Emc1, ER membrane protein complex subunit 1, Mus musculus (entries 1 to 205 of 411)

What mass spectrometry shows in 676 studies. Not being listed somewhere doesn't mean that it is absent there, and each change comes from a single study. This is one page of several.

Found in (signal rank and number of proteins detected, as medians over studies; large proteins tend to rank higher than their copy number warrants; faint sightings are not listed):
- intestinal crypt (Paneth cell-enriched); rank 150 of 1000 (1 study)
- spinal cord stem cell cultures; rank 390 of 4900 (1 study)
- intestinal smooth muscle; rank 180 of 960 (1 study)
- B16-F10 cells; rank 510 of 7400 (1 study)
- NSC-34 cells; rank 490 of 6300 (1 study)
- cortical astrocytes; rank 510 of 6500 (1 study)
- N9 microglia; rank 530 of 6300 (1 study)
- intestinal villus; rank 220 of 1000 (1 study)
- KP-1 cells; rank 440 of 3600 (1 study)
- B16 cells; rank 620 of 5600 (1 study)
- colon epithelium (Mus musculus with Citrobacter rodentium); rank 670 of 6300 (1 study)
- forebrain; rank 750 of 7600 (1 study)
- lung fibroblasts; rank 740 of 7100 (1 study)
- MH22a cells; rank 700 of 6300 (1 study)
- hepatoma cells; rank 860 of 8600 (1 study)
- gonadal white adipose tissue; rank 310 of 1000 (1 study)
- mixed forebrain culture; rank 550 of 3300 (1 study)
- podocytes; rank 740 of 5500 (2 studies, 700 to 790)
- forebrain excitatory neurons; rank 690 of 4700 (1 study)
- glomeruli; rank 1000 of 9700 (1 study)
- spermatocytes; rank 890 of 7000 (1 study)
- lymph node fibroblastic reticular cells; rank 560 of 2800 (1 study)
- intestinal epithelial cells; rank 920 of 7300 (1 study)
- KPK cells; rank 660 of 3700 (1 study)
- thalamus; rank 1000 of 8800 (1 study)
- brain endothelial cells; rank 740 of 4300 (5 studies, 650 to 1600)
- kidney tubules; rank 910 of 6100 (2 studies, 850 to 970)
- spinal cord neural stem cells; rank 860 of 5400 (1 study)
- ileum; rank 920 of 6100 (1 study)
- embryo head; rank 1000 of 7400 (1 study)
- mini-oocytes; rank 940 of 6000 (1 study)
- cortical cultures (Mus musculus with Human alphaherpesvirus 1); rank 790 of 4100 (1 study)
- hippocampal slice culture; rank 520 of 1800 (1 study)
- blood progenitor cells; rank 1200 of 8300 (1 study)
- Purkinje cells; rank 650 of 2600 (1 study)
- primary neurons; rank 1200 of 9200 (1 study)
- distal colon; rank 1000 of 6000 (1 study)
- proximal colon; rank 1000 of 5900 (1 study)
- colon epithelial cells; rank 910 of 4700 (5 studies, 650 to 1200)
- fibroblasts; rank 1100 of 6400 (2 studies, 830 to 1300)
- liver-recruited macrophages; rank 910 of 4600 (1 study)
- gastric epithelial cells; rank 900 of 4400 (1 study)
- cortical cultures; rank 900 of 4200 (1 study)
- glomerulus; rank 900 of 4200 (3 studies, 860 to 2600)
- LLC cells; rank 1000 of 5500 (1 study)
- activated B cells; rank 1300 of 7800 (2 studies, 1100 to 1400)
- pancreas; rank 1200 of 7400 (2 studies, 1200 to 1300)
- dorsal root ganglion; rank 1300 of 7900 (3 studies, 1300 to 1500)
- gonadal adipose tissue; rank 1200 of 6400 (1 study)
- AML cells; rank 1100 of 5600 (1 study)
- hippocampal neurons; rank 1300 of 7300 (2 studies, 1200 to 1400)
- kidney glomerulus; rank 1400 of 8800 (1 study)
- Y1 cells; rank 880 of 3400 (1 study)
- tenocytes; rank 1200 of 6200 (1 study)
- cardiomyocytes; rank 960 of 3900 (2 studies, 740 to 1200)
- cerebral microvessels; rank 730 of 2300 (1 study)
- astrocytes; rank 1300 of 6800 (2 studies, 1100 to 1500)
- hepatocytes; rank 1100 of 4900 (4 studies, 740 to 1500)
- gonadal white adipocytes; rank 1400 of 7600 (1 study)
- Neuro-2a cells; rank 1300 of 6900 (3 studies, 1000 to 1700)
- diaphragm; rank 1200 of 6100 (1 study)
- lineage-negative bone marrow cells; rank 980 of 4000 (1 study)
- heart left ventricle; rank 1100 of 4600 (4 studies, 990 to 2200)
- preosteoclasts; rank 1200 of 5600 (1 study)
- alveolar macrophages; rank 1000 of 4000 (1 study)
- cardiac outflow tract; rank 1300 of 6200 (1 study)
- liver endothelial cells; rank 1000 of 4100 (1 study)
- NCU10K cells; rank 970 of 3600 (1 study)
- J774A.1 cells; rank 1300 of 5900 (1 study)
- cancer-associated fibroblasts; rank 1200 of 5500 (1 study)
- thoracic aorta; rank 1500 of 7900 (1 study)
- MIN6 cells; rank 1200 of 5600 (2 studies, 1100 to 1400)
- cortico-hippocampal neurons; rank 1000 of 3800 (1 study)
- pericytes; rank 1200 of 5000 (1 study)
- osteoclasts; rank 980 of 3400 (1 study)
- spinal cord macrophages; rank 1500 of 8400 (1 study)
- MutuDC cells; rank 1400 of 6400 (1 study)
- LM3 cells; rank 1300 of 5800 (1 study)
- immortalized macrophages; rank 1200 of 4900 (1 study)
- small intestine epithelium; rank 1100 of 4200 (2 studies, 910 to 1300)
- Ba/F3 cells; rank 1200 of 4900 (3 studies, 970 to 1400)
- cortical neurons; rank 1200 of 4900 (9 studies, middle half 890 to 1500)
- T-cell blasts; rank 1100 of 4100 (1 study)
- cultured microglia; rank 1500 of 7000 (1 study)
- brown adipose tissue; rank 1200 of 4500 (10 studies, middle half 1000 to 1400)
- inhibitory forebrain neurons; rank 1100 of 3800 (1 study)
- cytotoxic T cells; rank 1400 of 6600 (5 studies, 1300 to 1700)
- cortical neurons (Mus musculus with West Nile virus); rank 1300 of 4800 (1 study)
- RAW264.7 cells; rank 1300 of 5100 (4 studies, 1100 to 1900)
- primary myoblasts; rank 1300 of 5000 (2 studies, 820 to 1800)
- triceps brachii muscle; rank 810 of 2000 (1 study)
- CLU177 cells; rank 1200 of 4100 (1 study)
- IMG microglial cells; rank 1600 of 7700 (2 studies, 1400 to 1800)
- NIH-3T3 cells; rank 1300 of 4900 (5 studies, 840 to 2200)
- adipose tissue; rank 1500 of 6500 (1 study)
- mIMCD-3 cells; rank 1300 of 5100 (2 studies, 1200 to 1400)
- T cells; rank 1500 of 6800 (2 studies, 1200 to 1800)
- gastrocnemius muscle; rank 1100 of 3800 (4 studies, 580 to 1600)
- spleen B cells; rank 1400 of 5900 (2 studies)
- bone marrow-derived macrophages; rank 1300 of 5100 (11 studies, middle half 1000 to 1700)
- quadriceps muscle; rank 1200 of 4000 (3 studies, 1200 to 1600)
- embryonic cerebral cortex; rank 1500 of 6200 (2 studies, 1400 to 1600)
- epididymal white adipose tissue; rank 1300 of 4800 (5 studies, 900 to 2400)
- C2C12 cells; rank 1500 of 6100 (2 studies, 1100 to 2000)
- ML-1 cells; rank 1600 of 7000 (1 study)
- back skin dermis; rank 850 of 1900 (1 study)
- lymph node T cells; rank 1600 of 7000 (1 study)
- skin fibroblasts; rank 1400 of 5400 (1 study)
- embryonic fibroblasts; rank 1400 of 5000 (25 studies, middle half 1100 to 1700)
- mesangial cells; rank 1200 of 3500 (1 study)
- BV-2 cells; rank 1600 of 6200 (3 studies, 1400 to 1800)
- soleus muscle; rank 1400 of 4900 (4 studies, 960 to 2300)
- back skin; rank 1200 of 3600 (1 study)
- hematopoietic progenitor cells; rank 1700 of 6600 (1 study)
- blood basophils; rank 1200 of 3700 (1 study)
- liver; rank 1500 of 5100 (81 studies, middle half 1100 to 1800)
- MEF cells; rank 1500 of 5100 (1 study)
- microglia; rank 1500 of 5600 (10 studies, middle half 1300 to 1800)
- left atrium; rank 1500 of 5300 (2 studies, 1300 to 1700)
- glomerular endothelial cells; rank 1300 of 4000 (1 study)
- calvarial osteoblasts; rank 1400 of 4800 (1 study)
- muscle; rank 1200 of 3500 (2 studies, 1200 to 1300)
- B cells; rank 1700 of 6800 (2 studies, 1200 to 2200)
- cerebellum; rank 1600 of 5700 (8 studies, middle half 1200 to 2000)
- C2C12 myotubes; rank 1300 of 3800 (3 studies, 830 to 2000)
- skeletal muscle; rank 1200 of 3500 (14 studies, middle half 1100 to 1400)
- cortical GFP-negative cells; rank 1300 of 3900 (2 studies, 1100 to 1500)
- paw skin; rank 1800 of 6900 (2 studies, 1500 to 2000)
- cardiac endothelial cells; rank 980 of 2100 (1 study)
- splenic red pulp macrophages; rank 1700 of 6400 (1 study)
- kidney; rank 1500 of 5100 (23 studies, middle half 1100 to 1800)
- reprogrammed hepatocytes; rank 1300 of 3800 (1 study)
- stomach; rank 1900 of 7700 (3 studies, 1700 to 2200)
- forepaw; rank 1300 of 3500 (1 study)
- muscle stem cells; rank 1600 of 5900 (2 studies, 1500 to 1800)
- ear dermis; rank 960 of 2000 (1 study)
- Hoxb8-derived neutrophils; rank 1300 of 3900 (1 study)
- thymus; rank 1900 of 7800 (3 studies, 1800 to 2000)
- bone marrow-derived dendritic cells (Mus musculus with Murine coronavirus); rank 1100 of 2600 (1 study)
- neocortex; rank 1600 of 5100 (1 study)
- macrophages; rank 1600 of 5500 (2 studies, 1100 to 2200)
- nucleus pulposus; rank 1400 of 4300 (1 study)
- right atrium; rank 1600 of 5500 (2 studies, 1400 to 1900)
- full-grown oocytes; rank 1400 of 4200 (1 study)
- intestinal organoids; rank 1500 of 4600 (3 studies, 990 to 1600)
- embryo; rank 1700 of 5700 (1 study)
- GT1-7 cells; rank 1400 of 3700 (1 study)
- tibialis anterior muscle; rank 1100 of 2500 (2 studies, 980 to 1300)
- Hepa 1-6 cells; rank 2000 of 7800 (1 study)
- head; rank 1700 of 5800 (1 study)
- TtT/GF cells; rank 1000 of 2000 (1 study)
- brain; rank 1700 of 5500 (38 studies, middle half 1500 to 2100)
- anterior presomitic mesoderm; rank 2000 of 7500 (1 study)
- small intestine; rank 1800 of 6000 (2 studies, 1700 to 1900)
- large intestine; rank 2000 of 7300 (1 study)
- olfactory bulb; rank 1600 of 4800 (2 studies, 1500 to 1700)
- cerebral cortex; rank 1600 of 4500 (15 studies, middle half 1300 to 2100)
- somites; rank 2000 of 7500 (1 study)
- heart infarct border zone; rank 1300 of 2900 (1 study)
- CD4+ T cells; rank 2000 of 7100 (6 studies, 1100 to 3800)
- immortalized bone marrow-derived macrophages; rank 1700 of 5100 (3 studies, 1200 to 2400)
- ovary; rank 2000 of 6900 (2 studies, 1800 to 2200)
- colon (Mus musculus with Citrobacter rodentium); rank 1700 of 4700 (1 study)
- preCFU-E bone marrow progenitors; rank 1600 of 4400 (1 study)
- Hoxb8 progenitor cells; rank 1700 of 4800 (1 study)
- iKras PDAC cells; rank 1700 of 5100 (1 study)
- lacrimal gland; rank 930 of 1500 (1 study)
- retina; rank 1600 of 4500 (9 studies, middle half 1200 to 1900)
- AML12 cells; rank 1600 of 4100 (3 studies, 1500 to 1800)
- activated CD4+ T cells; rank 1700 of 4600 (2 studies, 1400 to 1900)
- skeletal muscle fibers; rank 1100 of 1800 (1 study)
- alveolar type 2 cells; rank 1500 of 3700 (1 study)
- pancreatic islets; rank 1900 of 5900 (5 studies, 1700 to 2200)
- bone marrow; rank 1600 of 4400 (4 studies, 1400 to 1800)
- retinal progenitor cells; rank 1700 of 4700 (1 study)
- skin; rank 1900 of 5500 (2 studies, 1500 to 2200)
- prefrontal cortex; rank 1900 of 5600 (4 studies, 1200 to 2000)
- subcutaneous white adipose tissue; rank 2000 of 6100 (3 studies, 1400 to 2000)
- small cell lung cancer cells; rank 1900 of 5700 (1 study)
- neural retina; rank 2000 of 6200 (2 studies)
- bone marrow monocytes; rank 1600 of 4100 (1 study)
- brainstem; rank 1800 of 5000 (2 studies, 1000 to 2500)
- bEnd.3 cells; rank 1800 of 5300 (2 studies, 1300 to 2400)
- jejunum; rank 1900 of 5400 (3 studies, 1300 to 2100)
- Th17 cells; rank 1700 of 4600 (2 studies, 1500 to 1900)
- BMA3.1A7 cells; rank 1900 of 5500 (1 study)
- leukemia stem cells; rank 2000 of 6100 (2 studies, 1900 to 2100)
- natural killer cells; rank 1700 of 4600 (1 study)
- Th2 cells; rank 2200 of 7200 (2 studies, 1700 to 2700)
- bone marrow pro/pre-B cells; rank 1700 of 4200 (1 study)
- lung; rank 2000 of 6000 (16 studies, middle half 1700 to 2300)
- bone marrow-derived dendritic cells; rank 1400 of 2900 (2 studies, 1100 to 1600)
- CD8+ T cells; rank 2100 of 6700 (12 studies, middle half 1800 to 2300)
- circle of Willis; rank 1700 of 4000 (1 study)
- MPC3 cells; rank 1300 of 2500 (1 study)
- midbrain; rank 1900 of 5100 (1 study)
- spleen; rank 2100 of 6600 (11 studies, middle half 1900 to 2300)
- hippocampus; rank 1800 of 4700 (32 studies, middle half 1600 to 2200)
- sperm; rank 1700 of 4200 (3 studies, 590 to 2100)
- gastruloids; rank 1900 of 5000 (1 study)
- pulmonary artery smooth muscle cells; rank 1200 of 2200 (1 study)
- subcutaneous adipose tissue; rank 2100 of 6200 (2 studies, 1700 to 2500)
- heart; rank 1800 of 4300 (24 studies, middle half 1300 to 2000)
- posterior presomitic mesoderm; rank 2300 of 7400 (1 study)
- preMegE bone marrow progenitors; rank 1700 of 4200 (1 study)